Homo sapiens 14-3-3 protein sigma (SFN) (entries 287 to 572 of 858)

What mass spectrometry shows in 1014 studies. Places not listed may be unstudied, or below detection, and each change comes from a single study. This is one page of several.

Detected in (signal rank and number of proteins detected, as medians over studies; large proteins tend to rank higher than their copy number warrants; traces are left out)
2-cell embryo  rank 630 of 6100 (1 study)
HK-2 cells  rank 550 of 4600 (2 studies, 320 to 790)
craniopharyngioma  rank 490 of 3600 (1 study)
sperm  rank 420 of 2600 (9 studies, middle half 260 to 780)
pancreatic cancer cells  rank 660 of 6300 (1 study)
left atrium  rank 620 of 5300 (1 study)
RERF-LC-KJ cells  rank 490 of 3300 (1 study)
low-grade serous ovarian carcinoma cell lines  rank 630 of 5500 (1 study)
SNU-C5 cells  rank 770 of 8000 (1 study)
lung  rank 480 of 3100 (11 studies, middle half 310 to 630)
VM-Cub-1 cells  rank 420 of 2400 (1 study)
Calu-3 cells (Homo sapiens with Severe acute respiratory syndrome coronavirus 2)  rank 740 of 7400 (4 studies, 300 to 1500)
outer foreskin  rank 210 of 600 (1 study)
KM12 cells  rank 640 of 5500 (2 studies, 180 to 1100)
AMO-1 cells  rank 550 of 3900 (2 studies, 530 to 560)
placenta barrier model  rank 730 of 7000 (1 study)
PL45 cells  rank 440 of 2500 (1 study)
duodenum  rank 340 of 1500 (1 study)
naive B cells  rank 510 of 3300 (2 studies, 58 to 960)
myoblasts  rank 520 of 3400 (1 study)
H441 cells  rank 780 of 7600 (3 studies, 470 to 1700)
lung tumor  rank 620 of 4700 (5 studies, 330 to 650)
wound fluid  rank 250 of 750 (1 study)
RKO cells  rank 660 of 5200 (9 studies, middle half 500 to 760)
MCF7 and T47D cells  rank 790 of 7400 (1 study)
OVCAR-3 cells  rank 720 of 6000 (2 studies, 150 to 1300)
amniotic fluid cells  rank 390 of 1800 (3 studies, 90 to 400)
liver spheroids  rank 720 of 5900 (1 study)
Huh7 cells (Homo sapiens with Zika virus)  rank 400 of 1800 (1 study)
NT2-D1 cells  rank 650 of 4800 (1 study)
jejunal enterocytes  rank 740 of 6200 (1 study)
germinal vesicle oocytes  rank 750 of 6000 (1 study)
cervical squamous cell carcinoma cells  rank 770 of 6300 (1 study)
T-REx-293 cells  rank 910 of 8900 (1 study)
right atrium  rank 710 of 5300 (1 study)
small airway  rank 500 of 2600 (1 study)
iPSC-derived myoblasts  rank 750 of 5700 (1 study)
SK-BR-3 cells  rank 750 of 5600 (3 studies, 290 to 2100)
alveoli  rank 370 of 1400 (1 study)
MDA-MB-436 cells  rank 410 of 1600 (1 study)
ovarian clear cell carcinoma cells  rank 800 of 6100 (1 study)
blastocyst  rank 780 of 5800 (1 study)
meninges  rank 500 of 2400 (1 study)
MCF7-TR cells  rank 570 of 3100 (1 study)
RMG-1 cells  rank 520 of 2500 (1 study)
kidney  rank 520 of 2500 (3 studies, 360 to 1600)
HEK293 cells  rank 840 of 6600 (25 studies, middle half 290 to 2200)
tumor  rank 820 of 6200 (1 study)
NCI-H1650 cells  rank 600 of 3300 (1 study)
granulosa cells  rank 670 of 4000 (4 studies, 210 to 1500)
SW620 cells  rank 750 of 5000 (6 studies, 83 to 1500)
Huh7 cells (Homo sapiens with Severe acute respiratory syndrome coronavirus 2)  rank 820 of 5900 (2 studies, 250 to 1400)
liver  rank 740 of 4800 (11 studies, middle half 580 to 2300)
inner foreskin  rank 260 of 580 (1 study)
bone marrow mesenchymal stromal cells  rank 830 of 5800 (1 study)
Caco-2 cells  rank 730 of 4500 (7 studies, 380 to 1800)
pancreatic tumor epithelium  rank 620 of 3200 (1 study)
HCCLM3 cells  rank 840 of 5800 (1 study)
MV4-11 cells  rank 930 of 7000 (4 studies, 280 to 1700)
THP-1 macrophages  rank 830 of 5500 (3 studies, 560 to 2400)
giant cell tumor of bone cells  rank 940 of 7000 (1 study)
GAMG cells  rank 930 of 7000 (2 studies, 380 to 1500)
breast  rank 580 of 2600 (5 studies, 32 to 1600)
NCI-H838 cells  rank 640 of 3100 (1 study)
breast cell lines  rank 560 of 2300 (1 study)
liver sinusoidal endothelial cells  rank 960 of 6800 (1 study)
MDA-MB-415 cells  rank 740 of 4000 (1 study)
Caco-2 cells (Homo sapiens with Severe acute respiratory syndrome coronavirus 2)  rank 830 of 5100 (4 studies, 720 to 1100)
U251 cells  rank 700 of 3600 (1 study)
urinary bladder  rank 650 of 3100 (2 studies, 410 to 880)
colorectal adenoma  rank 840 of 5200 (2 studies, 630 to 1100)
lung adenocarcinoma cells  rank 990 of 7100 (2 studies, 850 to 1100)
HPAF-II cells  rank 740 of 3800 (2 studies, 460 to 1000)
ileum  rank 710 of 3500 (1 study)
Huh7 cells (Homo sapiens with Dengue virus)  rank 520 of 1800 (1 study)
SU.86.86 cells  rank 1100 of 7900 (1 study)
hepatic stellate cells  rank 990 of 6400 (1 study)
LP-1 cells  rank 1100 of 8100 (1 study)
HBLAK cells  rank 610 of 2400 (1 study)
BT-549 cells  rank 960 of 5900 (2 studies, 700 to 1200)
appendix  rank 560 of 2000 (1 study)
Hs 578T cells  rank 950 of 5600 (2 studies, 540 to 1400)
fibroblastic foci  rank 570 of 2000 (2 studies, 96 to 1000)
maternal-fetal contact region  rank 440 of 1200 (1 study)
low-grade serous ovarian cancer cells  rank 750 of 3400 (1 study)
epiretinal membrane  rank 440 of 1200 (1 study)
liver metastasis  rank 1100 of 7000 (1 study)
peripheral blood leukemia cells  rank 1000 of 5600 (3 studies, 860 to 1000)
intracellular in epithelial cells (Pseudomonas aeruginosa with Homo sapiens)  rank 870 of 4200 (1 study)
HepG2 cells  rank 1000 of 5800 (21 studies, middle half 480 to 2800)
UMRC-2 cells  rank 670 of 2400 (1 study)
NCM460 cells  rank 500 of 1300 (1 study)
urine  rank 640 of 2100 (6 studies, 100 to 1500)
stem cell-derived cerebral organoids  rank 1000 of 5600 (1 study)
hepatocytes  rank 980 of 4800 (4 studies, 900 to 2300)
HepAD38 cells  rank 940 of 4400 (1 study)
NCI-H292 cells  rank 640 of 2000 (1 study)
vitreous humor  rank 360 of 640 (1 study)
jejunal mucosa  rank 1200 of 6400 (1 study)
Patu-T cells  rank 770 of 2800 (1 study)
MIA PaCa-2 cells  rank 1000 of 5000 (6 studies, 290 to 3100)
bronchoalveolar lavage fluid  rank 630 of 1800 (5 studies, 290 to 2300)
rectal cancer  rank 950 of 4000 (1 study)
SUIT-2 cells  rank 730 of 2300 (2 studies, 400 to 1100)
Huh7 cells  rank 1300 of 7000 (12 studies, middle half 690 to 1700)
cancer cell lines  rank 1300 of 6900 (2 studies, 1200 to 1400)
adrenal gland  rank 1200 of 5600 (2 studies, 220 to 2100)
breast tumor  rank 950 of 3700 (8 studies, middle half 580 to 1500)
iPSC-derived dopaminergic neurons  rank 1500 of 8800 (1 study)
motor cortex  rank 870 of 3000 (1 study)
Huh7 cells (Homo sapiens with SARS coronavirus)  rank 1300 of 6500 (1 study)
dental pulp stem cells  rank 1000 of 4400 (1 study)
neural progenitor cells  rank 750 of 2200 (3 studies, 350 to 2100)
iPSC-derived retinal pigment epithelium  rank 1400 of 7600 (1 study)
endometrial organoids  rank 540 of 1100 (1 study)
cerebrospinal fluid  rank 620 of 1300 (2 studies, 360 to 880)
LNCaP cells  rank 1400 of 6500 (4 studies, 95 to 5000)
hepatocyte spheroids  rank 1000 of 3400 (2 studies, 740 to 1300)
aqueous humor  rank 470 of 740 (6 studies, 130 to 1100)
triple-negative breast cancer cells  rank 830 of 2300 (1 study)
glomeruli  rank 600 of 1200 (2 studies, 160 to 1000)
synovial fibroblasts  rank 1400 of 6000 (1 study)
HFF-1 cells (Homo sapiens with Human betaherpesvirus 5)  rank 1300 of 5100 (1 study)
glioblastoma cells  rank 1400 of 6400 (3 studies, 1200 to 3600)
renal proximal tubular epithelial cells (Homo sapiens with BK polyomavirus)  rank 1500 of 6400 (1 study)
metastatic pancreatic ductal adenocarcinoma tumor  rank 1500 of 7000 (1 study)
Jurkat cells  rank 1600 of 7500 (5 studies, 380 to 4900)
PNT1A cells  rank 1300 of 5300 (1 study)
ileal surface epithelium  rank 600 of 1100 (1 study)
ovarian carcinoma  rank 1200 of 4400 (1 study)
fibroblasts (Homo sapiens with human cytomegalovirus)  rank 1500 of 6600 (1 study)
BPH1 cells  rank 750 of 1600 (1 study)
PC-3 and PC-3M cells  rank 990 of 2600 (1 study)
pericytes (Homo sapiens with Human immunodeficiency virus 1 with Severe acute respiratory syndrome coronavirus 2)  rank 1600 of 6500 (1 study)
A2780 cells  rank 1700 of 7600 (2 studies, 180 to 3200)
A375 cells  rank 1300 of 4700 (7 studies, 540 to 2500)
SH-SY5Y cells  rank 1800 of 8200 (4 studies, 120 to 3300)
bone marrow plasma cells  rank 1300 of 4400 (2 studies, 1200 to 1400)
RT-112 cells  rank 1000 of 2600 (2 studies, 800 to 1200)
lymphoma cell lines  rank 1900 of 9100 (1 study)
HFF-1 cells  rank 1500 of 5400 (3 studies, 260 to 4700)
MM.1S cells  rank 1600 of 6200 (4 studies, 78 to 3100)
neuroblastoma cells  rank 1300 of 3800 (1 study)
HMC3 cells  rank 1900 of 8200 (1 study)
PEO1 cells  rank 1600 of 6300 (1 study)
glomerulus  rank 770 of 1400 (4 studies, 250 to 2100)
olfactory mucosa  rank 1200 of 3300 (1 study)
kidney organoids  rank 1400 of 4200 (1 study)
pericytes (Homo sapiens with Severe acute respiratory syndrome coronavirus 2)  rank 1700 of 6500 (1 study)
Ishikawa cells  rank 1600 of 5400 (2 studies, 270 to 2900)
embryo  rank 740 of 1200 (1 study)
NCI-H23 cells  rank 1600 of 5400 (2 studies, 580 to 2700)
skeletal muscle myotubes  rank 1300 of 3600 (1 study)
valve interstitial cells  rank 2000 of 7600 (1 study)
BT-474 cells  rank 1700 of 5800 (4 studies, 570 to 2600)
Huh7 cells (Homo sapiens with Poliovirus)  rank 970 of 1800 (1 study)
OPM-2 cells  rank 2100 of 8100 (1 study)
HAP1 cells  rank 1900 of 7000 (3 studies, 46 to 4300)
renal proximal tubular epithelial cells  rank 1900 of 6400 (1 study)
pancreatic stroma  rank 1000 of 2000 (1 study)
293T cells (Homo sapiens with Severe acute respiratory syndrome coronavirus 2)  rank 2200 of 7600 (1 study)
293T cells  rank 2200 of 7600 (1 study)
MDA-MB-231-LM2 cells  rank 1900 of 5600 (1 study)
LPS141 cells  rank 2200 of 6600 (1 study)
LM2 cells  rank 2300 of 7400 (1 study)
HFE cells  rank 1100 of 1700 (1 study)
ACH-3P cells  rank 1400 of 2600 (1 study)
mesenchymal stem cells  rank 1900 of 4800 (2 studies, 480 to 3400)
testis  rank 1200 of 2000 (1 study)
Caki-1 cells  rank 1500 of 2800 (2 studies, 1300 to 1600)
nasal mucosa  rank 1400 of 2400 (2 studies, 300 to 2400)
Ramos cells  rank 2300 of 6700 (2 studies, 1000 to 3600)
soleus muscle  rank 2000 of 4700 (2 studies, 140 to 3800)
induced pluripotent stem cells  rank 2500 of 7700 (10 studies, middle half 910 to 4000)
pericytes  rank 2400 of 6500 (1 study)
pancreas  rank 2300 of 6300 (2 studies, 830 to 3900)
bile duct  rank 2000 of 4600 (1 study)
THP-1 macrophages (Homo sapiens with Vaccinia virus)  rank 2500 of 7200 (1 study)
mammary xenograft tumor (Homo sapiens with Mus musculus)  rank 2700 of 8100 (1 study)
H460 cells  rank 2100 of 4800 (2 studies, 320 to 3800)
primary hepatocytes  rank 1700 of 3300 (2 studies, 390 to 3100)
HK-2 cells (Homo sapiens with Severe acute respiratory syndrome coronavirus 2)  rank 2100 of 4300 (1 study)
Huh7 cells (Homo sapiens with MERS coronavirus)  rank 2700 of 6900 (1 study)
foreskin fibroblasts  rank 2300 of 5100 (2 studies, 400 to 4300)
exocrine pancreas parenchyma  rank 1600 of 2500 (1 study)
kidney tubules  rank 2400 of 5000 (1 study)
Expi293F cells  rank 2000 of 3400 (1 study)
intrahepatic cholangiocarcinoma cell lines  rank 1800 of 2700 (1 study)
B cells  rank 2400 of 4900 (2 studies, 850 to 3900)
embryonic stem cells  rank 3000 of 7100 (4 studies, 260 to 4500)
pluripotent stem cells  rank 2800 of 5600 (1 study)
K562 cells  rank 3000 of 6200 (9 studies, middle half 1500 to 4300)
glioma stem cells  rank 3500 of 8500 (2 studies, 3100 to 3900)
intermediate monocytes  rank 2500 of 4100 (1 study)
hCMEC/D3 cells  rank 2200 of 3200 (1 study)
HFFF-TERT fibroblasts (Homo sapiens with human cytomegalovirus)  rank 3300 of 7300 (1 study)
fibroblasts  rank 3200 of 7000 (2 studies, 2100 to 4400)
HFFF-TERT fibroblasts (Homo sapiens with Vaccinia virus)  rank 3400 of 6900 (2 studies, 3100 to 3600)
retinal pigment epithelium  rank 3400 of 7100 (1 study)
bladder cancer cell lines  rank 2900 of 4900 (1 study)
fibroblasts (Homo sapiens with Human betaherpesvirus 5)  rank 3500 of 6900 (1 study)
HFFF-TERT fibroblasts  rank 3500 of 6900 (2 studies, 3100 to 3800)
embryoid bodies  rank 3600 of 7200 (1 study)
proximal tubular epithelial cells  rank 3400 of 6400 (1 study)
pancreatic neuroendocrine neoplasm  rank 3500 of 7000 (1 study)
articular chondrocytes  rank 3600 of 7200 (1 study)
1321N1 cells  rank 4500 of 11000 (1 study)
trophectoderm-like cells  rank 4100 of 8600 (1 study)
HFFF-TERT fibroblasts (Homo sapiens with Human betaherpesvirus 5)  rank 4000 of 7800 (1 study)
PSN1 cells  rank 4300 of 8900 (1 study)
SK-MEL-28 cells  rank 4800 of 11000 (1 study)
Ewing sarcoma xenograft tumors (Homo sapiens with Mus musculus)  rank 3500 of 5600 (1 study)
anterior lens capsule  rank 3500 of 5500 (1 study)
iPSC-derived cardiomyocytes  rank 3900 of 6400 (4 studies, 2100 to 6200)
TEX cells  rank 4100 of 6800 (1 study)
OCI-Ly1 cells  rank 4600 of 7900 (1 study)
fibroblasts (Homo sapiens with Murine respirovirus)  rank 4500 of 7300 (1 study)
cholangiocytes  rank 4800 of 7500 (1 study)
OV231 cells  rank 4800 of 7200 (1 study)
iPSC-derived astrocytes (Homo sapiens with JC polyomavirus)  rank 5200 of 7600 (1 study)

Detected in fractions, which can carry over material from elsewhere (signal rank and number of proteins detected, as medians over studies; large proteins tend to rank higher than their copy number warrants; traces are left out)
BxPC-3 cells, culture medium  rank 11 of 2600 (1 study)
HBEC34-KT cells, culture medium  rank 14 of 1400 (1 study)
iPSC-derived motor neurons, synaptosomes  rank 24 of 3300 (1 study)
foreskin fibroblasts, cytoplasm  rank 45 of 5900 (1 study)
OE21 cells, culture medium  rank 24 of 1200 (1 study)
prostate cancer cells, culture medium  rank 43 of 3600 (2 studies, 1 to 85)
HaCaT cells, culture medium  rank 26 of 1100 (3 studies, 23 to 160)
seminal plasma, extracellular vesicles  rank 37 of 2200 (1 study)
bronchial epithelial cells, mucus  rank 60 of 4000 (1 study)
salivary pellicle, pellicle  rank 21 of 450 (1 study)
16HBE14o- cells, microvesicles (Homo sapiens with Mycobacteroides abscessus)  rank 67 of 4500 (1 study)
nasal epithelial cells, mucus  rank 63 of 4000 (1 study)
MDA-MB-231 cells, cytosol  rank 65 of 4200 (1 study)
MCF10A cells, extracellular vesicles  rank 32 of 620 (3 studies, 27 to 89)
skin, cellular extract  rank 57 of 1500 (1 study)
brain microvascular endothelial cells, culture medium  rank 62 of 1700 (1 study)
HNSCC cell lines, culture medium  rank 86 of 3000 (1 study)
MDA-MB-231 cells, membranes  rank 100 of 4300 (1 study)
DOK cells, migrasomes  rank 78 of 2300 (1 study)
HCT116 cells, extracellular vesicles  rank 60 of 1200 (2 studies, 48 to 72)
16HBE14o- cells, microvesicles  rank 120 of 3800 (1 study)
LS1034 cells, culture medium  rank 150 of 5700 (1 study)
HT-29 cells, extracellular vesicles  rank 94 of 2300 (1 study)
SW480 cells, culture medium  rank 120 of 3700 (2 studies, 96 to 140)
HPDE cells, culture medium  rank 91 of 2000 (1 study)
HT-29 cells, culture medium  rank 98 of 2200 (1 study)
amniotic epithelial cells, culture medium  rank 64 of 890 (1 study)
pancreatic ductal adenocarcinoma cells, secretome  rank 120 of 3100 (1 study)
salivary pellicle, 3-min pellicle  rank 41 of 350 (1 study)
neuroblastoma tumoroids, culture medium  rank 78 of 1200 (1 study)
skin, amyloid fibril extract  rank 100 of 1900 (1 study)
HCT116 cells, culture medium  rank 120 of 2400 (2 studies, 68 to 170)
DiFi cells, supermeres  rank 80 of 1100 (2 studies, 77 to 82)
HUVEC, culture medium  rank 140 of 3100 (1 study)
SiHa cells, cytoplasm  rank 120 of 2200 (1 study)
SW480 cells, extracellular vesicles  rank 100 of 1600 (2 studies, 84 to 130)
COLO 205 cells, culture medium  rank 120 of 2200 (1 study)
RL95-2 cells, extracellular vesicles  rank 100 of 1400 (1 study)
LoVo cells, culture medium  rank 130 of 2100 (1 study)
MDA-MB-468 cells, culture medium  rank 140 of 2400 (1 study)
AGS cells, extracellular vesicles  rank 110 of 1400 (1 study)
BEAS-2B cells, cytoplasm  rank 190 of 3800 (1 study)
keratinocytes, integrin adhesion complexes  rank 120 of 1500 (1 study)
N/TERT keratinocytes, culture medium  rank 85 of 740 (1 study)
H1975 cells, culture medium  rank 110 of 1200 (1 study)
PC-3 cells, extracellular vesicles  rank 100 of 1000 (3 studies, 93 to 620)
A549 cells, late endosomes (Homo sapiens with Influenza A virus)  rank 280 of 7200 (1 study)
pancreatic cancer cells, culture medium  rank 120 of 1300 (1 study)
A431 cells, culture medium  rank 110 of 1100 (1 study)
K562 cells, lysosomal insoluble fraction  rank 200 of 3600 (1 study)
AGS cells, extracellular vesicles (Homo sapiens with Helicobacter pylori)  rank 130 of 1600 (1 study)
LoVo cells, extracellular vesicles  rank 150 of 2000 (1 study)
lung, soluble fraction  rank 160 of 2300 (1 study)
ASC52telo cells, extracellular vesicles  rank 210 of 3700 (1 study)
N/TERT keratinocytes, cell surface  rank 190 of 2800 (1 study)
mesenchymal stromal cells, extracellular vesicles  rank 170 of 2200 (1 study)
cerebral cortex, microvessels  rank 280 of 6100 (1 study)
H1650 cells, culture medium  rank 96 of 730 (1 study)
MCF-7 cells, culture medium  rank 86 of 580 (1 study)
pancreatic cells, culture medium  rank 69 of 370 (1 study)
HUVEC, extracellular vesicles (Homo sapiens with Zika virus)  rank 94 of 660 (1 study)
HCT116 cells, cytoplasm  rank 200 of 3000 (2 studies, 170 to 230)
KM12L4a cells, culture medium  rank 200 of 2700 (1 study)
HPDE H6c7 cells, culture medium  rank 89 of 510 (1 study)
saliva, extracellular vesicles  rank 100 of 660 (3 studies, 16 to 190)
MHCCLM3 cells, extracellular vesicles  rank 160 of 1500 (1 study)